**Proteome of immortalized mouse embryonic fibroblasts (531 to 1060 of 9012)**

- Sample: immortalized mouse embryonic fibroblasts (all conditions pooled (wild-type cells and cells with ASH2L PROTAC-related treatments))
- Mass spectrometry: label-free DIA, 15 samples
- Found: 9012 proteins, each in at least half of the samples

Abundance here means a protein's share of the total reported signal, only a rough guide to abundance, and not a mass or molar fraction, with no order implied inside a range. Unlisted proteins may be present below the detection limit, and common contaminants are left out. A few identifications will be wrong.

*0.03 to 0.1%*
gene,name
Akr1e2,"1,5-anhydro-D-fructose reductase"
Col1a2,Collagen alpha-2(I) chain
Crabp2,Cellular retinoic acid-binding protein 2
Ddx39b,Spliceosome RNA helicase Ddx39b
Eif2s2,Eukaryotic translation initiation factor 2 subunit 2
Golga5,Golgin subfamily A member 5
Hectd1,E3 ubiquitin-protein ligase HECTD1
Hmgb2,High mobility group protein B2
Kars1,Lysine--tRNA ligase
Mcrip1,Mapk-regulated corepressor-interacting protein 1
Pcna,Proliferating cell nuclear antigen
Rbbp4,Histone-binding protein RBBP4
Sars1,"Serine--tRNA ligase, cytoplasmic"
Snrpd3,Small nuclear ribonucleoprotein Sm D3
Ssb,Lupus La protein homolog
Ube2l3,Ubiquitin-conjugating enzyme E2 L3

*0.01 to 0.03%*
gene,protein
Abce1,ATP-binding cassette sub-family E member 1
Abcf2,ATP-binding cassette sub-family F member 2
Acly,ATP-citrate synthase
Acp1,Low molecular weight phosphotyrosine protein phosphatase
Adam10,Disintegrin and metalloproteinase domain-containing protein 10
Adh7,All-trans-retinol dehydrogenase [NAD(+)] ADH7
Adk,Adenosine kinase
Adsl,Adenylosuccinate lyase
Agap1,"Arf-GAP with GTPase, ANK repeat and PH domain-containing protein 1"
Ahcyl1,S-adenosylhomocysteine hydrolase-like protein 1
Ahsa1,Activator of 90 kDa heat shock protein ATPase homolog 1
Aifm1,"Apoptosis-inducing factor 1, mitochondrial"
Aimp1,Aminoacyl tRNA synthase complex-interacting multifunctional protein 1
Aimp2,Aminoacyl tRNA synthase complex-interacting multifunctional protein 2
Ak1,Adenylate kinase isoenzyme 1
Ak2,"Adenylate kinase 2, mitochondrial"
Ak3,"GTP:AMP phosphotransferase AK3, mitochondrial"
Akr1a1,Aldo-keto reductase family 1 member A1
Akt1,RAC-alpha serine/threonine-protein kinase
Aldh18a1,Delta-1-pyrroline-5-carboxylate synthase
Aldh2,"Aldehyde dehydrogenase, mitochondrial"
Aldoart2,Fructose-bisphosphate aldolase
Alyref,THO complex subunit 4
Ampd2,AMP deaminase 2
Ap1b1,AP-1 complex subunit beta-1
Ap2b1,AP-2 complex subunit beta
Ap2m1,AP-2 complex subunit mu
Ap2s1,AP-2 complex subunit sigma
Apmap,Adipocyte plasma membrane-associated protein
App,Amyloid-beta precursor protein
Appl1,DCC-interacting protein 13-alpha
Aprt,Adenine phosphoribosyltransferase
Arcn1,Coatomer subunit delta
Arhgap1,Rho GTPase-activating protein 1
Arl1,ADP-ribosylation factor-like protein 1
Arl6ip5,PRA1 family protein 3
Armc1,Armadillo repeat-containing protein 1
Arpc3,Actin-related protein 2/3 complex subunit 3
Arpp19,cAMP-regulated phosphoprotein 19
Asap1,"Arf-GAP with SH3 domain, ANK repeat and PH domain-containing protein 1"
Ass1,Argininosuccinate synthase
Atic,Bifunctional purine biosynthesis protein ATIC
Atp2a2,Sarcoplasmic/endoplasmic reticulum calcium ATPase 2
Atp2b1,Plasma membrane calcium-transporting ATPase 1
Atp5f1e,"ATP synthase F(1) complex subunit epsilon, mitochondrial"
Atp5if1,"ATPase inhibitor, mitochondrial"
Atp5me,"ATP synthase F(0) complex subunit e, mitochondrial"
Atp5mf,"ATP synthase F(0) complex subunit f, mitochondrial"
Atp5mg,"ATP synthase F(0) complex subunit g, mitochondrial"
Atp5mj,"ATP synthase F(0) complex subunit j, mitochondrial"
Atp5pf,"ATP synthase peripheral stalk subunit F6, mitochondrial"
Atp6v1b2,"V-type proton ATPase subunit B, brain isoform"
Atr,Serine/threonine-protein kinase ATR
Atxn10,Ataxin-10
Bag3,BAG family molecular chaperone regulator 3
Bag4,BAG family molecular chaperone regulator 4
Bax,Apoptosis regulator BAX
Bcap31,B-cell receptor-associated protein 31
Bcat1,"Branched-chain-amino-acid aminotransferase, cytosolic"
Bgn,Biglycan
Birc6,Dual E2 ubiquitin-conjugating enzyme/E3 ubiquitin-protein ligase BIRC6
Bola2,BolA-like protein 2
Btf3l4,Transcription factor BTF3 homolog 4
Bub3,Mitotic checkpoint protein BUB3
Bysl,Bystin
Bzw2,eIF5-mimic protein 1
Caprin1,Caprin-1
Capza1,F-actin-capping protein subunit alpha-1
Cars1,"Cysteine--tRNA ligase, cytoplasmic"
Cavin2,Caveolae-associated protein 2
Cbll1,E3 ubiquitin-protein ligase Hakai
Cbr2,Carbonyl reductase [NADPH] 2
Cbx3,Chromobox protein homolog 3
Ccdc71,Coiled-coil domain-containing protein 71
Ccdc93,Coiled-coil domain-containing protein 93
Cd44,CD44 antigen
Cd63,CD63 antigen
Cd9,CD9 antigen
Cdc34,Ubiquitin-conjugating enzyme E2 R1
Cdc37,Hsp90 co-chaperone Cdc37
Cdc42bpb,Serine/threonine-protein kinase MRCK beta
Cdc42ep1,Cdc42 effector protein 1
Cdk1,Cyclin-dependent kinase 1
Cdkn2aip,CDKN2A-interacting protein
Cfl2,Cofilin-2
Chmp4b,Charged multivesicular body protein 4b
Cisd2,CDGSH iron-sulfur domain-containing protein 2
Ckap5,Cytoskeleton-associated protein 5
Ckb,Creatine kinase B-type
Cmpk1,UMP-CMP kinase
Cnbp,CCHC-type zinc finger nucleic acid binding protein
Cnpy2,Protein canopy homolog 2
Colgalt1,Procollagen galactosyltransferase 1
Commd7,COMM domain-containing protein 7
Commd8,COMM domain-containing protein 8
Copa,Coatomer subunit alpha
Copb1,Coatomer subunit beta
Copb2,Coatomer subunit beta'
Cope,Coatomer subunit epsilon
Copg1,Coatomer subunit gamma-1
Coro1b,Coronin-1B
Coro1c,Coronin-1C
Cox7c,"Cytochrome c oxidase subunit 7C, mitochondrial"
Creld2,Protein disulfide isomerase Creld2
Crlf1,Cytokine receptor-like factor 1
Cryzl1,Quinone oxidoreductase-like protein 1
Cse1l,Exportin-2
Ctbp2,C-terminal-binding protein 2
Ctnnal1,Alpha-catulin
Ctps1,CTP synthase 1
Ctsa,Lysosomal protective protein
Ctsl,Procathepsin L
Ctsz,Cathepsin Z
Cyb5a,Cytochrome b5
Cyc1,"Cytochrome c1, heme protein, mitochondrial"
Cycs,"Cytochrome c, somatic"
Dad1,Dolichyl-diphosphooligosaccharide--protein glycosyltransferase subunit DAD1
Dars1,"Aspartate--tRNA ligase, cytoplasmic"
Dazap1,DAZ-associated protein 1
Dbn1,Drebrin
Dctn2,Dynactin subunit 2
Ddx1,ATP-dependent RNA helicase DDX1
Ddx21,Nucleolar RNA helicase 2
Ddx39a,ATP-dependent RNA helicase DDX39A
Dhx9,ATP-dependent RNA helicase A
Dido1,Death-inducer obliterator 1
Dis3l2,DIS3-like exonuclease 2
Dld,"Dihydrolipoyl dehydrogenase, mitochondrial"
Dlst,"Dihydrolipoyllysine-residue succinyltransferase component of 2-oxoglutarate dehydrogenase complex, mitochondrial"
Dnaja1,DnaJ homolog subfamily A member 1
Dnaja2,DnaJ homolog subfamily A member 2
Dnajb11,DnaJ homolog subfamily B member 11
Dohh,Deoxyhypusine hydroxylase
Dync1i2,Cytoplasmic dynein 1 intermediate chain 2
Dynlrb1,Dynein light chain roadblock-type 1
Ech1,"Delta(3,5)-Delta(2,4)-dienoyl-CoA isomerase, mitochondrial"
Ehd1,EH domain-containing protein 1
Ehd2,EH domain-containing protein 2
Ehd3,EH domain-containing protein 3
Eif1b,Eukaryotic translation initiation factor 1b
Eif3b,Eukaryotic translation initiation factor 3 subunit B
Eif3c,Eukaryotic translation initiation factor 3 subunit C
Eif3d,Eukaryotic translation initiation factor 3 subunit D
Eif3e,Eukaryotic translation initiation factor 3 subunit E
Eif3f,Eukaryotic translation initiation factor 3 subunit F
Eif3g,Eukaryotic translation initiation factor 3 subunit G
Eif3h,Eukaryotic translation initiation factor 3 subunit H
Eif3i,Eukaryotic translation initiation factor 3 subunit I
Eif3j1,Eukaryotic translation initiation factor 3 subunit J-A
Eif3k,Eukaryotic translation initiation factor 3 subunit K
Eif3l,Eukaryotic translation initiation factor 3 subunit L
Eif3m,Eukaryotic translation initiation factor 3 subunit M
Eif4a3,Eukaryotic initiation factor 4A-III
Eif4b,Eukaryotic translation initiation factor 4B
Eif4e,Eukaryotic translation initiation factor 4E
Eif4g1,Eukaryotic translation initiation factor 4 gamma 1
Eif4g2,Eukaryotic translation initiation factor 4 gamma 2
Eif5,Eukaryotic translation initiation factor 5
Eif5b,Eukaryotic translation initiation factor 5B
Eif6,Eukaryotic translation initiation factor 6
Elavl1,ELAV-like protein 1
Elob,Elongin-B
Eloc,Elongin-C
Emd,Emerin
Enpp4,Bis(5'-adenosyl)-triphosphatase enpp4
Ephx1,Epoxide hydrolase 1
Eprs1,Bifunctional glutamate/proline--tRNA ligase
Ergic1,Endoplasmic reticulum-Golgi intermediate compartment protein 1
Erh,Enhancer of rudimentary homolog
Ero1a,ERO1-like protein alpha
Erp29,Endoplasmic reticulum resident protein 29
Erp44,Endoplasmic reticulum resident protein 44
Etf1,Eukaryotic peptide chain release factor subunit 1
Etfa,"Electron transfer flavoprotein subunit alpha, mitochondrial"
Etfb,Electron transfer flavoprotein subunit beta
Ewsr1,RNA-binding protein EWS
Fam76b,Protein FAM76B
Fam83h,Protein FAM83H
Farp1,"FERM, ARHGEF and pleckstrin domain-containing protein 1"
Fbl,rRNA 2'-O-methyltransferase fibrillarin
Fdps,Farnesyl pyrophosphate synthase
Fermt2,Fermitin family homolog 2
Fhl2,Four and a half LIM domains protein 2
Fip1l1,Pre-mRNA 3'-end-processing factor FIP1
Fkbp3,Peptidyl-prolyl cis-trans isomerase FKBP3
Fkbp8,Peptidyl-prolyl cis-trans isomerase FKBP8
Fkbp9,Peptidyl-prolyl cis-trans isomerase FKBP9
Foxred1,FAD-dependent oxidoreductase domain-containing protein 1
FRRS1,Ferric-chelate reductase 1
Ftl1,Ferritin light chain 1
Fubp1,Far upstream element-binding protein 1
Fubp3,Far upstream element (FUSE) binding protein 3
Fxr2,RNA-binding protein FXR2
G3bp2,Ras GTPase-activating protein-binding protein 2
Gart,Trifunctional purine biosynthetic protein adenosine-3
Gatd3,"Glutamine amidotransferase-like class 1 domain-containing protein 3, mitochondrial"
Gcn1,Stalled ribosome sensor GCN1
Gfpt1,Glutamine--fructose-6-phosphate aminotransferase [isomerizing] 1
Glipr2,Golgi-associated plant pathogenesis-related protein 1
Glrx3,Glutaredoxin-3
Gmds,"GDP-mannose 4,6 dehydratase"
Gnaq,Guanine nucleotide-binding protein G(q) subunit alpha
Gnb1,Guanine nucleotide-binding protein G(I)/G(S)/G(T) subunit beta-1
Gnpda1,Glucosamine-6-phosphate deaminase 1
Golim4,Golgi integral membrane protein 4
Got1,"Aspartate aminotransferase, cytoplasmic"
Gripap1,GRIP1-associated protein 1
Grn,Progranulin
Gspt1,Eukaryotic peptide chain release factor GTP-binding subunit ERF3A
Gspt2,Eukaryotic peptide chain release factor GTP-binding subunit ERF3B
Gss,Glutathione synthetase
Gstm1,Glutathione S-transferase Mu 1
Gstm2,Glutathione S-transferase Mu 2
Gtpbp4,GTP-binding protein 4
Hadha,"Trifunctional enzyme subunit alpha, mitochondrial"
Hadhb,"Trifunctional enzyme subunit beta, mitochondrial"
Hars1,"Histidine--tRNA ligase, cytoplasmic"
Hdgf,Hepatoma-derived growth factor
Hdlbp,Vigilin
Heatr1,HEAT repeat-containing protein 1
Hm13,Signal peptide peptidase
Hmox1,Heme oxygenase 1
Hnrnpdl,Heterogeneous nuclear ribonucleoprotein D-like
Hprt1,Hypoxanthine-guanine phosphoribosyltransferase
Hsbp1,Heat shock factor-binding protein 1
Hsd17b12,Very-long-chain 3-oxoacyl-CoA reductase
Hsd17b4,Peroxisomal multifunctional enzyme type 2
Hspb1,Heat shock protein beta-1
Hsph1,Heat shock protein 105 kDa
Hyou1,Hypoxia up-regulated protein 1
Iars1,"Isoleucine--tRNA ligase, cytoplasmic"
Idh3b,Isocitrate dehydrogenase
Ifitm3,Interferon-induced transmembrane protein 3
Igbp1,Immunoglobulin-binding protein 1
Igf2bp1,Insulin-like growth factor 2 mRNA-binding protein 1
Igf2bp3,Insulin-like growth factor 2 mRNA-binding protein 3
Igf2r,Cation-independent mannose-6-phosphate receptor
Ilk,Scaffold protein ILK
Impdh2,Inosine-5'-monophosphate dehydrogenase 2
Ipo5,Importin-5
Ipo7,Importin-7
Irgq,Immunity-related GTPase family Q protein
Itga5,Integrin alpha-5
Khdrbs1,"KH domain-containing, RNA-binding, signal transduction-associated protein 1"
Khsrp,Far upstream element-binding protein 2
Kif5b,Kinesin-1 heavy chain
Lap3,Cytosol aminopeptidase
Lima1,LIM domain and actin-binding protein 1
Lims1,LIM and senescent cell antigen-like-containing domain protein 1
Lman1,Protein ERGIC-53
Lman2,Vesicular integral-membrane protein VIP36
Lrba,Lipopolysaccharide-responsive and beige-like anchor protein
Lrp1,Prolow-density lipoprotein receptor-related protein 1
Lrrfip1,Leucine-rich repeat flightless-interacting protein 1
Lsm3,U6 snRNA-associated Sm-like protein LSm3
Lsm4,U6 snRNA-associated Sm-like protein LSm4
Lss,Lanosterol synthase
Lta4h,Leukotriene A-4 hydrolase
Magoh,Protein mago nashi homolog
Manf,Mesencephalic astrocyte-derived neurotrophic factor
Maoa,Amine oxidase [flavin-containing] A
Map1lc3a,Microtubule-associated protein 1 light chain 3 alpha
Mapk1,Mitogen-activated protein kinase 1
Mapk3,Mitogen-activated protein kinase 3
Mars1,"Methionine--tRNA ligase, cytoplasmic"
Mat2a,S-adenosylmethionine synthase isoform type-2
Me1,NADP-dependent malic enzyme
Me2,"NAD-dependent malic enzyme, mitochondrial"
Mesd,LRP chaperone MESD
Mfge8,Lactadherin
Mlec,Malectin
Mospd2,Motile sperm domain-containing protein 2
Mprip,Myosin phosphatase Rho-interacting protein
Mrpl58,Large ribosomal subunit protein mL62
Msrb3,"Methionine-R-sulfoxide reductase B3, mitochondrial"
Mta1,Metastasis-associated protein MTA1
Mthfd1,"C-1-tetrahydrofolate synthase, cytoplasmic"
Mthfd1l,"Monofunctional C1-tetrahydrofolate synthase, mitochondrial"
Mtor,Serine/threonine-protein kinase mTOR
Myadm,Myeloid-associated differentiation marker
Mybbp1a,Myb-binding protein 1A
Mydgf,Myeloid-derived growth factor
Myo18a,Unconventional myosin-XVIIIa
Myo1c,Unconventional myosin-Ic
Myof,Myoferlin
Naa35,"N-alpha-acetyltransferase 35, NatC auxiliary subunit"
Ndufa9,"NADH dehydrogenase [ubiquinone] 1 alpha subcomplex subunit 9, mitochondrial"
Ndufs1,"NADH-ubiquinone oxidoreductase 75 kDa subunit, mitochondrial"
Nedd4l,E3 ubiquitin-protein ligase NEDD4-like
Nedd8,Ubiquitin-like protein NEDD8
Nexn,Nexilin
Niban2,Protein Niban 2
Nop56,Nucleolar protein 56
Npepps,Puromycin-sensitive aminopeptidase
Nsdhl,"Sterol-4-alpha-carboxylate 3-dehydrogenase, decarboxylating"
Nsfl1c,NSFL1 cofactor p47
Nudc,Nuclear migration protein nudC
Nufip2,FMR1-interacting protein NUFIP2
Numa1,Nuclear mitotic apparatus protein 1
Nutf2,Nuclear transport factor 2
Nxn,Nucleoredoxin
Ostc,Oligosaccharyltransferase complex subunit OSTC
Ostf1,Osteoclast-stimulating factor 1
Otub1,Ubiquitin thioesterase OTUB1
Oxct1,"Succinyl-CoA:3-ketoacid coenzyme A transferase 1, mitochondrial"
P3h1,Prolyl 3-hydroxylase 1
P4ha2,Prolyl 4-hydroxylase subunit alpha-2
Pacsin2,Protein kinase C and casein kinase substrate in neurons protein 2
Pafah1b2,Platelet-activating factor acetylhydrolase IB subunit alpha2
Paics,Bifunctional phosphoribosylaminoimidazole carboxylase/phosphoribosylaminoimidazole succinocarboxamide synthetase
Pak3,Serine/threonine-protein kinase PAK 3
Palld,Palladin
Parva,Alpha-parvin
Pawr,PRKC apoptosis WT1 regulator protein
Pbk,Lymphokine-activated killer T-cell-originated protein kinase
Pcyox1,Prenylcysteine oxidase 1
Pdcd11,Protein RRP5 homolog
Pdcd5,Programmed cell death protein 5
Pdcd6ip,Programmed cell death 6-interacting protein
Pdcl3,Phosducin-like protein 3
Pdgfrb,Platelet-derived growth factor receptor beta
Pdhb,"Pyruvate dehydrogenase E1 component subunit beta, mitochondrial"
Pdk3,"[Pyruvate dehydrogenase (acetyl-transferring)] kinase isozyme 3, mitochondrial"
Pdlim7,PDZ and LIM domain protein 7
Pdxdc1,Pyridoxal-dependent decarboxylase domain-containing protein 1
Pea15,Astrocytic phosphoprotein PEA-15
Pfdn1,Prefoldin subunit 1
Pfdn2,Prefoldin subunit 2
Pfkl,"ATP-dependent 6-phosphofructokinase, liver type"
Pgls,6-phosphogluconolactonase
Phb1,Prohibitin 1
Picalm,Phosphatidylinositol-binding clathrin assembly protein
Pigs,GPI-anchor transamidase component PIGS
Pin1,Peptidyl-prolyl cis-trans isomerase NIMA-interacting 1
Pitpna,Phosphatidylinositol transfer protein alpha isoform
Pitrm1,"Presequence protease, mitochondrial"
Pla2g4a,Cytosolic phospholipase A2
Plp2,Proteolipid protein 2
Plpp1,Phospholipid phosphatase 1
Pmpcb,Mitochondrial-processing peptidase subunit beta
Pnp,Purine nucleoside phosphorylase
Pofut2,GDP-fucose protein O-fucosyltransferase 2
Ppic,Peptidyl-prolyl cis-trans isomerase C
Ppid,Peptidyl-prolyl cis-trans isomerase D
Ppp1cb,Serine/threonine-protein phosphatase PP1-beta catalytic subunit
Ppp1r12a,Protein phosphatase 1 regulatory subunit 12A
Ppp2cb,Serine/threonine-protein phosphatase 2A catalytic subunit beta isoform
Ppp2r1a,Serine/threonine-protein phosphatase 2A 65 kDa regulatory subunit A alpha isoform
Ppt1,Palmitoyl-protein thioesterase 1
Prdx4,Peroxiredoxin-4
Prkar2a,cAMP-dependent protein kinase type II-alpha regulatory subunit
Prkg1,cGMP-dependent protein kinase 1
Prpf19,Pre-mRNA-processing factor 19
Prps2,Ribose-phosphate pyrophosphokinase 2
Psma1,Proteasome subunit alpha type-1
Psma2,Proteasome subunit alpha type-2
Psma3,Proteasome subunit alpha type-3
Psma4,Proteasome subunit alpha type-4
Psma6,Proteasome subunit alpha type-6
Psmb1,Proteasome subunit beta type-1
Psmb2,Proteasome subunit beta type-2
Psmb3,Proteasome subunit beta type-3
Psmb4,Proteasome subunit beta type-4
Psmb5,Proteasome subunit beta type-5
Psmb7,Proteasome subunit beta type-7
Psmc2,26S proteasome regulatory subunit 7
Psmc3,26S proteasome regulatory subunit 6A
Psmc4,26S proteasome regulatory subunit 6B
Psmc5,26S proteasome regulatory subunit 8
Psmc6,26S proteasome regulatory subunit 10B
Psmd11,26S proteasome non-ATPase regulatory subunit 11
Psmd12,26S proteasome non-ATPase regulatory subunit 12
Psmd13,26S proteasome non-ATPase regulatory subunit 13
Psmd14,26S proteasome non-ATPase regulatory subunit 14
Psmd3,26S proteasome non-ATPase regulatory subunit 3
Psmd4,26S proteasome non-ATPase regulatory subunit 4
Psmd6,26S proteasome non-ATPase regulatory subunit 6
Psmd7,26S proteasome non-ATPase regulatory subunit 7
Psmd8,26S proteasome non-ATPase regulatory subunit 8
Ptk7,Inactive tyrosine-protein kinase 7
Ptpn1,Tyrosine-protein phosphatase non-receptor type 1
Pxn,Paxillin
Pycr1,"Pyrroline-5-carboxylate reductase 1, mitochondrial"
Qars1,Glutamine--tRNA ligase
Rab14,Ras-related protein Rab-14
Rab18,Ras-related protein Rab-18
Rab21,Ras-related protein Rab-21
Rab2b,Ras-related protein Rab-2B
Rab31,Ras-related protein Rab-31
Rad21,Double-strand-break repair protein rad21 homolog
Rad23b,UV excision repair protein RAD23 homolog B
Rangap1,Ran GTPase-activating protein 1
Rb1cc1,RB1-inducible coiled-coil protein 1
Rbbp7,Histone-binding protein RBBP7
Rbm39,RNA-binding protein 39
Rbmxl1,"RNA binding motif protein, X-linked-like-1"
Rcc2,Protein RCC2
Rcn1,Reticulocalbin-1
Rcn2,Reticulocalbin-2
Reep5,Receptor expression-enhancing protein 5
Rell1,RELT-like protein 1
Rexo2,"Oligoribonuclease, mitochondrial"
Rida,2-iminobutanoate/2-iminopropanoate deaminase
Riox1,Ribosomal oxygenase 1
Riox2,Ribosomal oxygenase 2
Ripor1,Rho family-interacting cell polarization regulator 1
Rnf2,E3 ubiquitin-protein ligase RING2
Rpgrip1l,Protein fantom
Rpp25l,Ribonuclease P protein subunit p25-like protein
Ruvbl1,RuvB-like 1
Sbds,Ribosome maturation protein SBDS
Sbf1,Myotubularin-related protein 5
Scp2,Sterol carrier protein 2
Scpep1,Retinoid-inducible serine carboxypeptidase
Scyl2,SCY1-like protein 2
Sdha,"Succinate dehydrogenase [ubiquinone] flavoprotein subunit, mitochondrial"
Sec13,Protein SEC13 homolog
Sec16a,Protein transport protein Sec16A
Sec22b,Vesicle-trafficking protein SEC22b
Sec23a,Protein transport protein Sec23A
Sec31a,Protein transport protein Sec31A
Sec61a1,Protein transport protein Sec61 subunit alpha isoform 1
Sec61b,Protein transport protein Sec61 subunit beta
Sec61g,Protein transport protein Sec61 subunit gamma
Septin9,Septin-9
Sfpq,"Splicing factor, proline- and glutamine-rich"
Sgpl1,Sphingosine-1-phosphate lyase 1
Sgta,Small glutamine-rich tetratricopeptide repeat-containing protein alpha
Sh2b1,SH2B adapter protein 1
Sh3bgrl3,SH3 domain-binding glutamic acid-rich-like protein 3
Skp1,S-phase kinase-associated protein 1
Slc25a24,Mitochondrial adenyl nucleotide antiporter SLC25A24
Slc3a2,Amino acid transporter heavy chain SLC3A2
Smurf1,E3 ubiquitin-protein ligase SMURF1
Snrnp200,U5 small nuclear ribonucleoprotein 200 kDa helicase
Snrpb,Small nuclear ribonucleoprotein-associated protein B
Snrpd1,Small nuclear ribonucleoprotein Sm D1
Snrpd2,Small nuclear ribonucleoprotein Sm D2
Snrpe,Small nuclear ribonucleoprotein E
Snrpf,Small nuclear ribonucleoprotein F
Snrpg,Small nuclear ribonucleoprotein G
Snx3,Sorting nexin-3
Sparc,SPARC
Spr,Sepiapterin reductase
Sptan1,"Spectrin alpha chain, non-erythrocytic 1"
Sri,Sorcin
Srsf3,Serine/arginine-rich splicing factor 3
Ssr3,Translocon-associated protein subunit gamma
Stmn1,Stathmin
Strap,Serine-threonine kinase receptor-associated protein
Strn3,Striatin-3
Stt3a,Dolichyl-diphosphooligosaccharide--protein glycosyltransferase subunit STT3A
Stt3b,Dolichyl-diphosphooligosaccharide--protein glycosyltransferase subunit STT3B
Sub1,Activated RNA polymerase II transcriptional coactivator p15
Sucla2,"Succinate--CoA ligase [ADP-forming] subunit beta, mitochondrial"
Suclg1,"Succinate--CoA ligase [ADP/GDP-forming] subunit alpha, mitochondrial"
Surf4,Surfeit locus protein 4
Syncrip,Heterogeneous nuclear ribonucleoprotein Q
Tamm41,"Phosphatidate cytidylyltransferase, mitochondrial"
Tardbp,TAR DNA-binding protein 43
Tax1bp3,Tax1-binding protein 3
Tbc1d10a,TBC1 domain family member 10A
Tbca,Tubulin-specific chaperone A
Tfg,TFG protein
Thop1,Thimet oligopeptidase
Thy1,Thy-1 membrane glycoprotein
Timm13,Mitochondrial import inner membrane translocase subunit Tim13
Tmed2,Transmembrane emp24 domain-containing protein 2
Tmed7,Transmembrane emp24 domain-containing protein 7
Tmed9,Transmembrane emp24 domain-containing protein 9
Tmem43,Transmembrane protein 43
Tmpo,"Lamina-associated polypeptide 2, isoforms alpha/zeta"
Tnpo1,Transportin-1
Tpp2,Tripeptidyl-peptidase 2
Tra2b,Transformer-2 protein homolog beta
Trim28,Transcription intermediary factor 1-beta
Tsn,Translin
Tspo,Translocator protein
Tubal3,Tubulin alpha chain-like 3
Tubgcp4,Gamma-tubulin complex component 4
Tufm,"Elongation factor Tu, mitochondrial"
Txndc12,Thioredoxin domain-containing protein 12
Txndc17,Thioredoxin domain-containing protein 17
Txnl1,Thioredoxin-like protein 1
Txnrd1,"Thioredoxin reductase 1, cytoplasmic"
U2af1,Splicing factor U2AF 35 kDa subunit
U2af2,Splicing factor U2AF 65 kDa subunit
Uba2,SUMO-activating enzyme subunit 2
Ubap2l,Ubiquitin-associated protein 2-like
Ube2i,SUMO-conjugating enzyme UBC9
Ube2k,Ubiquitin-conjugating enzyme E2 K
Ube2m,NEDD8-conjugating enzyme Ubc12
Ube2r2,Ubiquitin-conjugating enzyme E2 R2
Ube2v1,Ubiquitin-conjugating enzyme E2 variant 1
Ubqln2,Ubiquilin-2
Ubr4,E3 ubiquitin-protein ligase UBR4
Ubxn2b,UBX domain-containing protein 2B
Ufm1,Ubiquitin-fold modifier 1
Ugdh,UDP-glucose 6-dehydrogenase
Uggt2,UDP-glucose:glycoprotein glucosyltransferase 1
Ugp2,UTP--glucose-1-phosphate uridylyltransferase
Uqcrc1,"Cytochrome b-c1 complex subunit 1, mitochondrial"
Uqcrc2,"Cytochrome b-c1 complex subunit 2, mitochondrial"
Uqcrfs1,"Cytochrome b-c1 complex subunit Rieske, mitochondrial"
Usp16,Ubiquitin carboxyl-terminal hydrolase 16
Usp25,Ubiquitin carboxyl-terminal hydrolase 25
Usp5,Ubiquitin carboxyl-terminal hydrolase 5
Utp18,U3 small nucleolar RNA-associated protein 18 homolog
Vasp,Vasodilator-stimulated phosphoprotein
Vps29,Vacuolar protein sorting-associated protein 29
Vps35,Vacuolar protein sorting-associated protein 35
Wars1,"Tryptophan--tRNA ligase, cytoplasmic"
Yars1,"Tyrosine--tRNA ligase, cytoplasmic"
Ybx3,Y-box-binding protein 3